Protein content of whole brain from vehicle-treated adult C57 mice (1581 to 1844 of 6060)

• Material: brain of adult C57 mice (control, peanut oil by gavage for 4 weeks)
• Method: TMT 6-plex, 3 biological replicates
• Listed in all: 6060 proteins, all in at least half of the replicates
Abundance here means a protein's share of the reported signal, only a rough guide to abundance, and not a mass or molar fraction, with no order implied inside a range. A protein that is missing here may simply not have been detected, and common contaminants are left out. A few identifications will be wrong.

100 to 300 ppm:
3-ketoacyl-CoA thiolase A, peroxisomal (Acaa1a/Acaa1b); Aggrecan core protein (Acan); Malonate--CoA ligase ACSF3, mitochondrial (Acsf3); Actin-related protein 10 (Actr10); ADP-ribosylhydrolase ARH1 (Adprh); Adenylosuccinate lyase (Adsl); Protein argonaute-2 (Ago2); Aminoacyl tRNA synthase complex-interacting multifunctional protein 1 (Aimp1); AH receptor-interacting protein (Aip); Adenylate kinase 2, mitochondrial (Ak2).
Adenylate kinase isoenzyme 5 (Ak5); Aflatoxin B1 aldehyde reductase member 2 (Akr7a2); Alpha-1,3/1,6-mannosyltransferase ALG2 (Alg2); Rabankyrin-5 (Ankfy1); Anillin (Anln); Aminopeptidase N (Anpep); Amyloid-beta A4 precursor protein-binding family A member 1 (Apba1); Acylamino-acid-releasing enzyme (Apeh); Amyloid beta precursor like protein 1 (Aplp1); Amyloid beta precursor like protein 2 (Aplp2).
MICOS complex subunit Mic26 (Apoo); Brefeldin A-inhibited guanine nucleotide-exchange protein 1 (Arfgef1); Rho GTPase-activating protein 39 (Arhgap39); PRA1 family protein 3 (Arl6ip5); Damage-control phosphatase ARMT1 (Armt1); Beta-arrestin-1 (Arrb1); Attractin (Atrn); Transcriptional regulator ATRX (Atrx); Ataxin-2 (Atxn2); BCAS3 microtubule associated cell migration factor (Bcas3).
Beclin-1 (Becn1); Bridge-like lipid transfer protein family member 1 (Bltp1); Bridge-like lipid transfer protein family member 3B (Bltp3b); Serine/threonine-protein kinase B-raf (Braf); C2 domain-containing protein 5 (C2cd5); Voltage-dependent calcium channel subunit alpha-2/delta-2 (Cacna2d2); Calcyclin-binding protein (Cacybp); Cell adhesion molecule 1 (Cadm1); Cell adhesion molecule 3 (Cadm3); Calcium/calmodulin-dependent protein kinase kinase 2 (Camkk2).
Calmodulin-regulated spectrin-associated protein 1 (Camsap1); Calpain-5 (Capn5); Calpain small subunit 1 (Capns1); Catalase (Cat); Coiled-coil and C2 domain-containing protein 1A (Cc2d1a); Coiled-coil domain-containing protein 177 (Ccdc177); PAT complex subunit CCDC47 (Ccdc47); Coiled-coil domain-containing protein 92 (Ccdc92); Centriole, cilia and spindle-associated protein (Ccsap); CD82 antigen (Cd82).
Cdc42 effector protein 4 (Cdc42ep4); Cadherin-2 (Cdh2); Craniofacial development protein 1 (Cfdp1); Complement factor H (Cfh); Chromogranin-A (Chga); Rab proteins geranylgeranyltransferase component A 1 (Chm); Charged multivesicular body protein 1a (Chmp1a); Charged multivesicular body protein 4b (Chmp4b); Charged multivesicular body protein 5 (Chmp5); Cysteine and histidine-rich domain-containing protein 1 (Chordc1).
Chromatin target of PRMT1 protein (Chtop); Anamorsin (Ciapin1); Clustered mitochondria protein homolog (Cluh); UMP-CMP kinase 2, mitochondrial (Cmpk2); COP9 signalosome complex subunit 2 (Cops2); Cytochrome c oxidase subunit 7C, mitochondrial (Cox7c); Carnitine O-acetyltransferase (Crat); Protein cereblon (Crbn); Casein kinase II subunit alpha (Csnk2a1); Casein kinase II subunit alpha' (Csnk2a2).
Cytochrome b5 type B (Cyb5b); Cholesterol 24-hydroxylase (Cyp46a1); Disabled homolog 2-interacting protein (Dab2ip); Dystroglycan 1 (Dag1); Dynactin subunit 3 (Dctn3); 2,4-dienoyl-CoA reductase [(3E)-enoyl-CoA-producing], mitochondrial (Decr1); ATP-dependent RNA helicase DHX30 (Dhx30); Disco-interacting protein 2 homolog A (Dip2a); Disks large-associated protein 2 (Dlgap2); DnaJ homolog subfamily B member 6 (Dnajb6).
Enoyl-CoA delta isomerase 1, mitochondrial (Eci1); Enhancer of mRNA-decapping protein 4 (Edc4); Elongation factor 1-beta (Eef1b); Eukaryotic translation initiation factor 2 subunit 3, X-linked (Eif2s3x); Eukaryotic initiation factor 4A-III (Eif4a3); Protein phosphatase 1 regulatory subunit 29 (Elfn2); Echinoderm microtubule-associated protein-like 1 (Eml1); Echinoderm microtubule-associated protein-like 2 (Eml2); Alpha-endosulfine (Ensa); Endoplasmic reticulum resident protein 29 (Erp29).
Exocyst complex component 6B (Exoc6b); Fatty-acid amide hydrolase 1 (Faah); Constitutive coactivator of PPAR-gamma-like protein 2 (Fam120c); Protein FAM177A1 (Fam177a1); Ferrochelatase, mitochondrial (Fech); Four and a half LIM domains protein 1 (Fhl1); Protein flightless-1 homolog (Flii); Formin-binding protein 1-like (Fnbp1l); Ferritin light chain 1 (Ftl1); Alpha-ketoglutarate-dependent dioxygenase FTO (Fto).
Gamma-aminobutyric acid type B receptor subunit 2 (Gabbr2); Ganglioside-induced differentiation-associated protein 1-like 1 (Gdap1l1); Elongation factor G, mitochondrial (Gfm1); GDNF family receptor alpha-2 (Gfra2); ADP-ribosylation factor-binding protein GGA3 (Gga3); Glutaredoxin-1 (Glrx); Guanine nucleotide-binding protein subunit beta-4 (Gnb4); Glucosamine-6-phosphate deaminase 2 (Gnpda2); Golgin subfamily A member 2 (Golga2); Golgin subfamily A member 5 (Golga5).
G protein-regulated inducer of neurite outgrowth 3 (Gprin3); Glutamate receptor ionotropic, delta-2 (Grid2); Glutathione S-transferase A4 (Gsta4); Glutathione S-transferase Mu 7 (Gstm7); Glutathione S-transferase P 1 (Gstp1/Gstp2); Maleylacetoacetate isomerase (Gstz1); General transcription factor II-I (Gtf2i); Very-long-chain (3R)-3-hydroxyacyl-CoA dehydratase 3 (Hacd3); Hyaluronan and proteoglycan link protein 4 (Hapln4); Host cell factor 1 (Hcfc1).
Hydroxymethylglutaryl-CoA synthase, cytoplasmic (Hmgcs1); Heterogeneous nuclear ribonucleoprotein L-like (Hnrnpll); 17S U2 SnRNP complex component HTATSF1 (Htatsf1); Inosine-5'-monophosphate dehydrogenase 2 (Impdh2); Inverted formin-2 (Inf2); Iron-sulfur cluster assembly enzyme ISCU (Iscu); Integrin beta-1 (Itgb1); Potassium voltage-gated channel subfamily A member 2 (Kcna2); A-type voltage-gated potassium channel KCND2 (Kcnd2); Kinesin heavy chain isoform 5A (Kif5a).
KIF-binding protein (Kifbp); Kininogen-1 (Kng1); La-related protein 1 (Larp1); Plastin-2 (Lcp1); Galectin-1 (Lgals1); Protein lin-7 homolog C (Lin7c); Myelin-associated glycoprotein (Mag); Melanoma-associated antigen D1 (Maged1); Microtubule-associated protein RP/EB family member 1 (Mapre1); S-adenosylmethionine synthase isoform type-2 (Mat2a).
Acyl-coenzyme A thioesterase MBLAC2 (Mblac2); Calcium uniporter protein, mitochondrial (Mcu); Enoyl-[acyl-carrier-protein] reductase, mitochondrial (Mecr); Methionine aminopeptidase 2 (Metap2); Mitochondrial fission factor (Mff); Calcium uptake protein 3, mitochondrial (Micu3); MOB-like protein phocein (Mob4); Protein MON2 homolog (Mon2); Multiple PDZ domain protein (Mpdz); Phosphatidylinositol-3-phosphate phosphatase MTMR1 (Mtmr1).
N-alpha-acetyltransferase 25, NatB auxiliary subunit (Naa25); Nascent polypeptide-associated complex subunit alpha (Naca); NEDD8-activating enzyme E1 regulatory subunit (Nae1); Neuron navigator 1 (Nav1); NAD(P)H-hydrate epimerase (Naxe); Nuclear distribution protein nudE-like 1 (Ndel1); NADH dehydrogenase [ubiquinone] 1 alpha subcomplex subunit 8 (Ndufa8); E3 ubiquitin-protein ligase NEDD4 (Nedd4); Ubiquitin-like protein NEDD8 (Nedd8); Neogenin (Neo1).
Neurolysin, mitochondrial (Nln); Nucleoside diphosphate kinase B (Nme2); Nucleolar protein 56 (Nop56); Neurexin-2 (Nrxn2); Protein-arginine deiminase type-2 (Padi2); Serine/threonine-protein kinase PAK 3 (Pak3); Peptidyl-glycine alpha-amidating monooxygenase (Pam); Ethanolamine-phosphate cytidylyltransferase (Pcyt2); 28 kDa heat- and acid-stable phosphoprotein (Pdap1); Pyruvate dehydrogenase phosphatase regulatory subunit, mitochondrial (Pdpr).
Peroxisomal biogenesis factor 19 (Pex19); Prefoldin subunit 6 (Pfdn6); Profilin-2 (Pfn2); Phosphoacetylglucosamine mutase (Pgm3); 1-phosphatidylinositol 4,5-bisphosphate phosphodiesterase delta-1 (Plcd1); Pyridoxal phosphate homeostasis protein (Plpbp); Phospholipid phosphatase-related protein type 4 (Plppr4); Plexin-D1 (Plxnd1); Mitochondrial-processing peptidase subunit alpha (Pmpca); Peptidyl-prolyl cis-trans isomerase B (Ppib).
Apoptosis-stimulating of p53 protein 1 (Ppp1r13b); Serine/threonine-protein phosphatase 2A 55 kDa regulatory subunit B alpha isoform (Ppp2r2a); Serine/threonine-protein phosphatase 6 regulatory subunit 2 (Ppp6r2); Major prion protein (Prnp); Peroxiredoxin-like 2A (Prxl2a); PH and SEC7 domain-containing protein 1 (Psd); Proteasome subunit beta type-3 (Psmb3); 26S proteasome non-ATPase regulatory subunit 5 (Psmd5); Proteasome activator complex subunit 1 (Psme1); Polypyrimidine tract-binding protein 2 (Ptbp2).
Prostaglandin E synthase 2 (Ptges2); Pumilio homolog 1 (Pum1); Transcriptional regulator protein Pur-beta (Purb); Pyrroline-5-carboxylate reductase 2 (Pycr2); Ester hydrolase C11orf54 homolog (Q91V76); Rab11 family-interacting protein 2 (Rab11fip2); Ras-related protein Rab-23 (Rab23); Ras-related protein Rab-35 (Rab35); Ras-related protein Rab-39B (Rab39b); Ras-related protein Rab-5A (Rab5a).
Ran-specific GTPase-activating protein (Ranbp1); Ras-related protein Rap-2a (Rap2a); Protein RCC2 (Rcc2); Receptor expression-enhancing protein 2 (Reep2); Regulator of G-protein signaling 6 (Rgs6); RIMS-binding protein 2 (Rimbp2); RNA-binding protein Ro60 (RO60); Large ribosomal subunit protein uL22 (Rpl17); Large ribosomal subunit protein uL23 (Rpl23a); Large ribosomal subunit protein uL24 (Rpl26).
Large ribosomal subunit protein eL27 (Rpl27); Large ribosomal subunit protein eL30 (Rpl30); Large ribosomal subunit protein eL8 (Rpl7a); Small ribosomal subunit protein eS10 (Rps10); Small ribosomal subunit protein eS12 (Rps12); Sec1 family domain-containing protein 1 (Scfd1); SEC23-interacting protein (Sec23ip); Sideroflexin-1 (Sfxn1); Mitochondrial outer membrane protein SLC25A46 (Slc25a46); Solute carrier family 2, facilitated glucose transporter member 1 (Slc2a1).
Sodium- and chloride-dependent GABA transporter 1 (Slc6a1); Sarcolemmal membrane-associated protein (Slmap); SWI/SNF-related matrix-associated actin-dependent regulator of chromatin subfamily A member 5 (Smarca5); Structural maintenance of chromosomes protein 3 (Smc3); Guanine nucleotide exchange protein SMCR8 (Smcr8); Spermine synthase (Sms); Small nuclear ribonucleoprotein-associated protein N (Snrpn/Snrpb); SNW domain-containing protein 1 (Snw1); Sorting nexin-27 (Snx27); Son of sevenless homolog 1 (Sos1).
Spartin (Spart); Mitochondrial inner membrane m-AAA protease component paraplegin (Spg7); Serine racemase (Srr); Serine/arginine-rich splicing factor 2 (Srsf2); Serine/arginine-rich splicing factor 4 (Srsf4); SURP and G-patch domain-containing protein 2 (Sugp2); Threonine--tRNA ligase 2, cytoplasmic (Tars3); Transcription elongation factor A protein 1 (Tcea1); Testis-expressed protein 2 (Tex2); Transmembrane protein 65 (Tmem65).
Thioredoxin-related transmembrane protein 2 (Tmx2); Traf2 and NCK-interacting protein kinase (Tnik); Mitochondrial import receptor subunit TOM34 (Tomm34); Tumor protein D54 (Tpd52l2); Tripartite motif-containing protein 3 (Trim3); Tripartite motif-containing protein 46 (Trim46); Tuberin (Tsc2); Tetraspanin-2 (Tspan2); Thiosulfate sulfurtransferase (Tst); Tetratricopeptide repeat protein 39C (Ttc39c).
Tubulin alpha-8 chain (Tuba8); SUMO-activating enzyme subunit 2 (Uba2); Ubiquitin-associated protein 2-like (Ubap2l); Ubiquitin-conjugating enzyme E2 L3 (Ube2l3); Ubiquitin-like protein 4A (Ubl4a); Ubiquitin carboxyl-terminal hydrolase 4 (Usp4); Vacuolar protein sorting-associated protein 11 homolog (Vps11); Vacuolar protein sorting-associated protein 18 homolog (Vps18); Vacuolar protein sorting-associated protein 26A (Vps26a); Vacuolar protein sorting-associated protein 52 homolog (Vps52).
Synaptobrevin homolog YKT6 (Ykt6); Zinc finger C2HC domain-containing protein 1A (Zc2hc1a); Outer kinetochore KNL1 complex subunit ZWINT (Zwint); Zinc finger ZZ-type and EF-hand domain-containing protein 1 (Zzef1).